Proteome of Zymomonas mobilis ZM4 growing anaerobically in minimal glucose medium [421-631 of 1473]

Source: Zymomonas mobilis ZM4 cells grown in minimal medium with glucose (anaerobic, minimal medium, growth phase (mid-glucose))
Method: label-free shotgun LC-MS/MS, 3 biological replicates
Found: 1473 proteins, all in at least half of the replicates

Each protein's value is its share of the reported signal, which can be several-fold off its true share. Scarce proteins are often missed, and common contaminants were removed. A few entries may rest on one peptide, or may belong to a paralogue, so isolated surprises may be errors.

id	description	abundance (ppm)
murG	UDP-N-acetylglucosamine--N-acetylmuramyl-(pentapeptide) pyrophosphoryl-undecaprenol N-acetylglucosamine transferase	490
ZMOp32x034		480
ZMO1844	Oxidoreductase domain protein	480
ZMO0198		480
ZMO0734		480
ZMO1374	NAD-dependent epimerase/dehydratase	480
ZMO1198	5-aminolevulinate synthase	480
ZMO1460	3-mercaptopyruvate sulfurtransferase	480
tyrS	Tyrosine--tRNA ligase	480
ZMO1421		480
ZMO0587	Orotidine 5'-phosphate decarboxylase	480
cysH	Phosphoadenosine 5'-phosphosulfate reductase	470
ZMO0189	L-serine dehydratase	470
astB	N-succinylarginine dihydrolase	470
ZMO0425	FeS assembly ATPase SufC	460
ZMO0917	2-nitropropane dioxygenase, NPD	460
ZMO0945	Aldose 1-epimerase	460
ZMO1690	Chaperone DnaJ domain protein	460
ZMO0441	ATP12 ATPase	460
ZMO1384		450
ZMO0179	fructose-bisphosphate aldolase	450
ZMO0075	PhoH-like protein	450
ZMO0937	Aromatic-amino-acid transaminase	450
ZMO0407	GcrA cell cycle regulator	450
ZMO1498	Histidine triad (HIT) protein	440
ZMO1408	Peptidase S9B dipeptidylpeptidase IV domain protein	440
ZMO0570		440
ZMO0627	Uncharacterized protein	440
ZMO1060	Superoxide dismutase	430
ZMO0896	PAS domain-containing protein	430
ZMO0694	YfdX protein	430
ZMO1913		430
ZMO0486	FAS1-like dehydratase domain-containing protein	430
ZMO1136	Cytochrome-c peroxidase	430
ZMO1556	Glutamate--cysteine ligase	430
ZMO0743		430
ZMO1718	Uncharacterized protein	420
ZMO0361	Transporter	420
ZMO0221	Transcriptional regulator, CarD family	420
atpH	ATP synthase subunit delta	420
ZMO0719	Lytic transglycosylase catalytic	420
ZMO2025	Biopolymer transport protein ExbD/TolR	420
rlmN	Dual-specificity RNA methyltransferase RlmN	410
aroC	Chorismate synthase	410
ZMO1740	Glutathione peroxidase	400
ZMO0918	Catalase	400
ZMO1008	FAD linked oxidase domain protein	400
ZMO0490	Oligopeptidase B	400
ZMO1758		400
mutS	DNA mismatch repair protein MutS	400
ZMO1410	Bacterioferritin	400
hisG	ATP phosphoribosyltransferase	400
ZMO0200		400
ZMO1323	histidine kinase	400
mnmA	tRNA-specific 2-thiouridylase MnmA	390
proB	Glutamate 5-kinase	390
ZMO1780	Antibiotic biosynthesis monooxygenase	390
ZMO1411		390
ZMO1429	RND efflux system, outer membrane lipoprotein, NodT family	390
ZMO0348		390
ZMO0062	Aldo/keto reductase	390
ZMO1430	Efflux transporter, RND family, MFP subunit	390
prfA	Peptide chain release factor 1	390
ZMO0609	Flagellar basal-body rod protein FlgG	390
ZMO1924		390
ZMO0979	TonB-dependent receptor	380
rsfS	Ribosomal silencing factor RsfS	380
glmU	Bifunctional protein GlmU	380
ZMO0876	Hopanoid biosynthesis associated membrane protein HpnM	380
ZMO1525	RND efflux system, outer membrane lipoprotein, NodT family	380
rpmC	Large ribosomal subunit protein uL29	380
ZMO0478	Two component transcriptional regulator, winged helix family	380
trpR	NAD(P)H dehydrogenase (quinone)	380
ZMO1299	Capsular polysaccharide biosynthesis protein	380
ZMO0708		380
ZMO0605	Flagellar hook-associated protein 1	380
ZMO0655	adenosine deaminase	370
ZMO1745	Methionine synthase	370
ZMOp39x008		370
ZMO1353	UPF0303 protein ZMO1353	370
ZMO0753	Glutaredoxin	370
ZMO0971	Adenine deaminase	370
ZMO0656	Phosphoribosyltransferase	370
ZMO0017	Fmu (Sun) domain protein	370
ZMO0776	Methyltransferase type 12	370
ZMOp39x018		370
murE	UDP-N-acetylmuramoyl-L-alanyl-D-glutamate--2,6-diaminopimelate ligase	370
rpsU	Small ribosomal subunit protein bS21	360
ZMO1233	mannose-1-phosphate guanylyltransferase	360
ZMO1449	Mannitol dehydrogenase domain protein	360
ZMO0131	Metallophosphoesterase	360
ZMO0086	GTP pyrophosphokinase rsh	360
ispDF	Bifunctional enzyme IspD/IspF	360
hisH	Imidazole glycerol phosphate synthase subunit HisH	360
hpnD	Presqualene diphosphate synthase	360
ZMO0867	Hopanoid-associated sugar epimerase	350
ZMO1901	Inner membrane protein	350
ZMO1667	Carboxyl-terminal protease	350
ubiE	Ubiquinone/menaquinone biosynthesis C-methyltransferase UbiE	350
ZMO1441	FAD dependent oxidoreductase	350
ZMO0964	RND efflux system, outer membrane lipoprotein, NodT family	350
ZMO0270	Uncharacterized protein	350
gmk	Guanylate kinase	350
uvrA	UvrABC system protein A	350
ZMO0252	Major intrinsic protein	350
ZMO1812		340
ZMO0604	Flagellin domain protein	340
trmFO	Methylenetetrahydrofolate--tRNA-(uracil-5-)-methyltransferase TrmFO	340
ZMO1085	Cellulose synthase operon C domain protein	340
ZMO1311		340
ZMO1016	Mammalian cell entry related domain protein	340
ZMO1646		340
ZMO0442	HAD-superfamily hydrolase, subfamily IA, variant 3	340
ZMO1283	Transcriptional regulator, LacI family	340
flgI	Flagellar P-ring protein	340
yidC	Membrane protein insertase YidC	340
ZMO0583		340
ZMOp32x025		330
ZMO1370	N-carbamoylputrescine amidase	330
ZMO0439	Pseudouridine synthase	330
ZMO1405	Response regulator receiver protein	330
ZMO0637	Flagellum-specific ATP synthase	330
ZMO1571	Cytochrome bd ubiquinol oxidase subunit I	330
ZMO0242	H+transporting two-sector ATPase delta/epsilon subunit	330
ZMO0414	MJ0042 family finger-like protein	330
ZMO1747	Methylenetetrahydrofolate reductase	330
ZMO0286	26 kDa periplasmic immunogenic protein	330
rph	Ribonuclease PH	330
ZMO1604	Phosphodiesterase I	320
ZMO0853	Peptidyl-prolyl cis-trans isomerase	320
ZMO1573	Dyp-type peroxidase family	320
ZMO0804		320
ZMO1200	Sugar-phosphate isomerase, RpiB/LacA/LacB family	320
miaB	tRNA-2-methylthio-N(6)-dimethylallyladenosine synthase	320
ZMO0148	DUF2141 domain-containing protein	320
ZMO1373	Uncharacterized protein	320
ZMO0143	ABC transporter related protein	320
ZMO1760	Extracellular ligand-binding receptor	320
ZMO0287	Efflux transporter, RND family, MFP subunit	320
rppH	RNA pyrophosphohydrolase	320
ZMO0908	Lipopolysaccharide biosynthesis protein	320
ZMO0001	TonB-dependent receptor plug	320
ZMO1466	Alpha/beta hydrolase fold protein	320
glmM	Phosphoglucosamine mutase	310
ZMO1619	GatB/YqeY domain-containing protein	310
ZMO1675	Protein-disulfide isomerase-like protein	310
ZMO0779	Efflux transporter, RND family, MFP subunit	310
ZMO1054		310
dapF	Diaminopimelate epimerase	310
ZMO0760	Glyoxalase/bleomycin resistance protein/dioxygenase	310
ZMO0227		310
ZMO1100	Nucleotidyl transferase	310
ZMO0111	ABC transporter related protein	300
ddh	2-hydroxyacid dehydrogenase homolog	300
infA	Translation initiation factor IF-1	300
murD	UDP-N-acetylmuramoylalanine--D-glutamate ligase	300
ZMO1552		300
rimP	Ribosome maturation factor RimP	300
ZMO0282	Efflux transporter, RND family, MFP subunit	300
ZMO0410	Hsp33 protein	300
ZMO1489	3-deoxy-D-manno-octulosonate cytidylyltransferase	300
ZMO0574	DNA 3'-5' helicase	290
rimO	Ribosomal protein uS12 methylthiotransferase RimO	290
ZMO1389	Cytochrome c biogenesis protein transmembrane region	290
ZMO0862	Nucleoid-associated protein ZMO0862	290
ZMO0863		290
tgt	Queuine tRNA-ribosyltransferase	290
ZMO1021	Alpha/beta fold family hydrolase-like protein	290
dnaJ	Chaperone protein DnaJ	290
ZMO0935	Glutathione S-transferase domain protein	290
ZMO1845	PhnA protein	290
ZMO0739	Antibiotic biosynthesis monooxygenase	280
ZMO1396	Uncharacterized protein	280
ZMO0073	CBS domain containing protein	280
ZMO0634	Flagellar M-ring protein FliF	280
ZMO1385	Toxic anion resistance family protein	280
phoD	Alkaline phosphatase PhoD	270
hpnC	Hydroxysqualene synthase	270
ZMO1228	Dipeptide epimerase	270
ZMO0803	Sporulation domain protein	270
ZMO0781	Transcriptional regulator, LysR family	270
ZMO1656	Transcriptional regulator, XRE family	260
ZMO0899		260
ZMO0974	Hopanoid biosynthesis associated protein HpnK	260
dapE	Succinyl-diaminopimelate desuccinylase	260
ZMO0713	Ppx/GppA phosphatase	260
ZMO1705	Thioredoxin domain protein	260
ZMO1541	Ferrous iron transport protein B	260
ZMO0443	Ribonucleoside-diphosphate reductase subunit beta	260
ZMO0628	Glycosyl transferase family 2	250
ZMO0572	ABC transporter, conserved site	250
ZMO1130	CinA domain protein	250
ZMO1800	Phenazine biosynthesis protein PhzF family	250
ZMO1096		250
ZMO0886	DUF192 domain-containing protein	250
ZMOp33x012		250
ZMO1097	Thioredoxin	250
ZMO1805	phosphoglycolate phosphatase	250
pyrB	Aspartate carbamoyltransferase catalytic subunit	250
ZMO0426	SufBD protein	250
ZMO1355	ABC transporter related protein	250
ligA	DNA ligase	250
ZMO1612	Toluene tolerance family protein	250
ZMO1229		240
ZMO2043		240
ZMO1651	phosphoenolpyruvate--protein phosphotransferase	240
ispE	4-diphosphocytidyl-2-C-methyl-D-erythritol kinase	240
ZMO1303		240
ZMO1315	Uncharacterized protein	240
ZMO1543	Cobaltochelatase subunit CobT	240
ZMO0335	ATPase MipZ	240